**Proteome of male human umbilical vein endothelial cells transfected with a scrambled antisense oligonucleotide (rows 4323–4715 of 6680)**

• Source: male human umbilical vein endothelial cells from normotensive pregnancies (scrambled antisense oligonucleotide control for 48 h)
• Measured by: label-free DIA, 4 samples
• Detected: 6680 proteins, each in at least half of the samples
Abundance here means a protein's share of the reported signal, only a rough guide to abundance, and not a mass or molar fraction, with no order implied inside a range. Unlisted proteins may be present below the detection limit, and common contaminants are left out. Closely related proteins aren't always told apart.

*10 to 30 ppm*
gene_name	accession
AACS	Q86V21
AARS2	Q5JTZ9
ABCB10	Q9NRK6
ABHD16A	O95870
ABL2	P42684
ABLIM1	O14639
ACAD8	Q9UKU7
ACAP2	Q15057
ADA	P00813
ADGRL2	O95490
AGPAT3	Q9NRZ7
AGPAT5	Q9NUQ2
AHCYL2	Q96HN2
ALDH1L2	Q3SY69
ALG6	Q9Y672
AP3M2	P53677
AP4B1	Q9Y6B7
AP4S1	Q9Y587
AP5Z1	O43299
ARHGAP10	A1A4S6
ASF1B	Q9NVP2
ASPSCR1	Q9BZE9
ASRGL1	Q7L266
ATF6	P18850
ATG101	Q9BSB4
ATM	Q13315
ATP11B	Q9Y2G3
ATRN	O75882
ATRX	P46100
ATXN3	P54252
B3GLCT	Q6Y288
B4GALT7	Q9UBV7
BAZ1A	Q9NRL2
BCL2L12	Q9HB09
BIRC2	Q13490
BNIP1	Q12981
BOD1	Q96IK1
BRD4	O60885
BTAF1	O14981
BUD13	Q9BRD0
BUD23	O43709
C19orf53	Q9UNZ5
C3orf38	Q5JPI3
CACTIN	Q8WUQ7
CAMLG	P49069
CAND2	O75155
CAP2	P40123
CAPN5	O15484
CCDC71L	Q8N9Z2
CCDC88A	Q3V6T2
CCNB1	P14635
CDC42EP1	Q00587
CDKN1A	P38936
CELF2	O95319
CEP76	Q8TAP6
CFAP298	P57076
CHAF1B	Q13112
CHD1	O14646
CHLSN	Q9BRJ6
CHML	P26374
CHMP6	Q96FZ7
CHUK	O15111
CIC	Q96RK0
CKS1B	P61024
CKS2	P33552
CLCC1	Q96S66
CLIC2	O15247
CLN5	O75503
CMC2	Q9NRP2
CNPY4	Q8N129
CNTNAP3	Q9BZ76
COG3	Q96JB2
COL6A1	P12109
COL8A1	P27658
COMMD6	Q7Z4G1
CPSF4	O95639
CRIM1	Q9NZV1
CSNK1D	P48730
CTH	P32929
DCAF11	Q8TEB1
DDB2	Q92466
DGLUCY	Q7Z3D6
DHRS11	Q6UWP2
DIDO1	Q9BTC0
DIP2A	Q14689
DIS3L2	Q8IYB7
DMXL1	Q9Y485
DNAJB6	O75190
DNAJC1	Q96KC8
DNAJC19	Q96DA6
DPH2	Q9BQC3
DPH7	Q9BTV6
DPM3	Q9P2X0
DSP	P15924
DTNA	Q9Y4J8
EARS2	Q5JPH6
EHMT1	Q9H9B1
EIF1AD	Q8N9N8
EIF2AK4	Q9P2K8
EP300	Q09472
EPM2AIP1	Q7L775
ERC1	Q8IUD2
ERI1	Q8IV48
ESM1	Q9NQ30
EXOC3	O60645
EYA3	Q99504
FAM118B	Q9BPY3
FANCI	Q9NVI1
FAR1	Q8WVX9
FAR2	Q96K12
FBN2	P35556
FBXL18	Q96ME1
FBXO7	Q9Y3I1
FCHO2	Q0JRZ9
FCHSD1	Q86WN1
FIG4	Q92562
FLT1	P17948
FOXC2	Q99958
FPGS	Q05932
FPGT	O14772
GCA	P28676
GEMIN2	O14893
GEMIN8	Q9NWZ8
GET4	Q7L5D6
GFM2	Q969S9
GFOD1	Q9NXC2
GGCX	P38435
GLIPR2	Q9H4G4
GLRX	P35754
GLUL	P15104
GMDS	O60547
GOLPH3L	Q9H4A5
GPC1	P35052
GPD1L	Q8N335
GPR107	Q5VW38
GPR108	Q9NPR9
GRIPAP1	Q4V328
GSTM2	P28161
GSTT1	P30711
GSTZ1	O43708
GTPBP6	O43824
HDAC7	Q8WUI4
HDGFL3	Q9Y3E1
HELLS	Q9NRZ9
HERC1	Q15751
HERC2	O95714
HID1	Q8IV36
HSD17B11	Q8NBQ5
HSPB8	Q9UJY1
ICMT	O60725
ID1	P41134
IGFBP2	P18065
INPP4A	Q96PE3
IRF2BP1	Q8IU81
IRF2BPL	Q9H1B7
IRF3	Q14653
ISG20L2	Q9H9L3
ITPR1	Q14643
ITSN1	Q15811
ITSN2	Q9NZM3
JAM3	Q9BX67
KHDRBS3	O75525
KLHDC4	Q8TBB5
KLHL7	Q8IXQ5
KPNA1	P52294
KSR1	Q8IVT5
KYAT1	Q16773
LIG4	P49917
LMO7	Q8WWI1
LRWD1	Q9UFC0
LYRM2	Q9NU23
LYRM4	Q9HD34
MACROD1	Q9BQ69
MAEA	Q7L5Y9
MAN1A2	O60476
MAP2K7	O14733
MAPK8	P45983
MAPKAPK3	Q16644
MARK2	Q7KZI7
MARS2	Q96GW9
MAST4	O15021
MBD3	O95983
MCAT	Q8IVS2
METTL15	A6NJ78
METTL5	Q9NRN9
MFAP1	P55081
MGME1	Q9BQP7
MICAL1	Q8TDZ2
MICU1	Q9BPX6
MKLN1	Q9UL63
MKRN2	Q9H000
MPG	P29372
MRGBP	Q9NV56
MROH1	Q8NDA8
MRPL34	Q9BQ48
MRPL35	Q9NZE8
MRPL40	Q9NQ50
MRPS15	P82914
MRPS18C	Q9Y3D5
MRPS30	Q9NP92
MRPS5	P82675
MRPS6	P82932
MSI2	Q96DH6
MSRA	Q9UJ68
MT-ND5	P03915
MTARC2	Q969Z3
MTG1	Q9BT17
MTHFR	P42898
MTMR14	Q8NCE2
MTMR2	Q13614
MVK	Q03426
NAAA	Q02083
NAT1	P18440
NCOA7	Q8NI08
NDC1	Q9BTX1
NDC80	O14777
NDRG4	Q9ULP0
NDUFB8	O95169
NENF	Q9UMX5
NHERF1	O14745
NHSL2	Q5HYW2
NIF3L1	Q9GZT8
NKTR	P30414
NOM1	Q5C9Z4
NSMCE3	Q96MG7
NSRP1	Q9H0G5
NTAQ1	Q96HA8
NUF2	Q9BZD4
NUSAP1	Q9BXS6
OCRL	Q01968
OPA3	Q9H6K4
ORMDL2	Q53FV1
OS9	Q13438
OXSM	Q9NWU1
PAM16	Q9Y3D7
PARG	Q86W56
PATL1	Q86TB9
PDCD2	Q16342
PEAK1	Q9H792
PEDS1	A5PLL7
PFKFB3	Q16875
PIGO	Q8TEQ8
PIKFYVE	Q9Y2I7
PKIA	P61925
PLEKHF2	Q9H8W4
PLPP3	O14495
POGLUT2	Q6UW63
POLA1	P09884
POLG	P54098
POLR3E	Q9NVU0
PPIG	Q13427
PPM1B	O75688
PPP1R12C	Q9BZL4
PPP1R21	Q6ZMI0
PPP1R3D	O95685
PPP1R9B	Q96SB3
PPP3CB	P16298
PRCC	Q92733
PREX1	Q8TCU6
PRIM1	P49642
PRKCA	P17252
PRMT3	O60678
PRNP	P04156
PRXL2B	Q8TBF2
PSME3IP1	Q9GZU8
PTAR1	Q7Z6K3
PTGR3	Q8N4Q0
PTP4A2	Q12974
PTPN9	P43378
PYM1	Q9BRP8
QRSL1	Q9H0R6
RAB29	O14966
RABEP2	Q9H5N1
RABL3	Q5HYI8
RAD1	O60671
RANBP9	Q96S59
RASAL2	Q9UJF2
RBBP5	Q15291
RBCK1	Q9BYM8
RBM5	P52756
RDH14	Q9HBH5
REXO4	Q9GZR2
RFC2	P35250
RFC3	P40938
RFLNA	Q6ZTI6
RGS19	P49795
RIMOC1	A6NDU8
RIOK1	Q9BRS2
RIOK2	Q9BVS4
RIPK2	O43353
RLIG1	Q8N999
RND3	P61587
RNF123	Q5XPI4
RNF20	Q5VTR2
RNF40	O75150
RPF1	Q9H9Y2
RPIA	P49247
RPP38	P78345
RPS6KB1	P23443
RPUSD2	Q8IZ73
RRN3	Q9NYV6
RSL24D1	Q9UHA3
RTF2	Q9BY42
SCFD2	Q8WU76
SCO2	O43819
SEC62	Q99442
SERF2	P84101
SGSH	P51688
SGSM3	Q96HU1
SHCBP1	Q8NEM2
SIRT3	Q9NTG7
SLBP	Q14493
SLC20A1	Q8WUM9
SLC25A12	O75746
SLC26A2	P50443
SLC30A1	Q9Y6M5
SLC35F6	Q8N357
SLC7A5	Q01650
SLMAP	Q14BN4
SMAD5	Q99717
SMURF2	Q9HAU4
SOS1	Q07889
SPCS1	Q9Y6A9
SPG21	Q9NZD8
SPOUT1	Q5T280
SPTBN2	O15020
SQLE	Q14534
SRGAP1	Q7Z6B7
SS18	Q15532
SSBP3	Q9BWW4
STAG1	Q8WVM7
STARD3NL	O95772
STK38	Q15208
STK38L	Q9Y2H1
STX16	O14662
STX18	Q9P2W9
STXBP5	Q5T5C0
SUGP1	Q8IWZ8
SUGP2	Q8IX01
TAF9	Q16594
TANK	Q92844
TAOK1	Q7L7X3
TAOK3	Q9H2K8
TAPBPL	Q9BX59
TASOR	Q9UK61
TBC1D13	Q9NVG8
TBCEL	Q5QJ74
TBL1X	O60907
TCIRG1	Q13488
TCP11L1	Q9NUJ3
TDRD7	Q8NHU6
THNSL1	Q8IYQ7
TJAP1	Q5JTD0
TKFC	Q3LXA3
TMA16	Q96EY4
TMEM126A	Q9H061
TMEM230	Q96A57
TMEM68	Q96MH6
TNS3	Q68CZ2
TOM1L2	Q6ZVM7
TOR2A	Q5JU69
TRAF7	Q6Q0C0
TRMT10A	Q8TBZ6
TRMT5	Q32P41
TSC22D4	Q9Y3Q8
TSEN2	Q8NCE0
TTC7B	Q86TV6
TUT1	Q9H6E5
UNC93B1	Q9H1C4
UPF3B	Q9BZI7
USP34	Q70CQ2
UTP11	Q9Y3A2
UXS1	Q8NBZ7
VAV2	P52735
VNN1	O95497
VPS13C	Q709C8
VPS37A	Q8NEZ2
VPS39	Q96JC1
VTI1A	Q96AJ9
WAPL	Q7Z5K2
WDR33	Q9C0J8
WDR55	Q9H6Y2
WDR7	Q9Y4E6
WDR70	Q9NW82
WNK1	Q9H4A3
XRN1	Q8IZH2
YTHDC1	Q96MU7
YTHDF1	Q9BYJ9
ZC2HC1A	Q96GY0
ZC3H4	Q9UPT8
ZCCHC3	Q9NUD5
ZMYND8	Q9ULU4
ZNF791	Q3KP31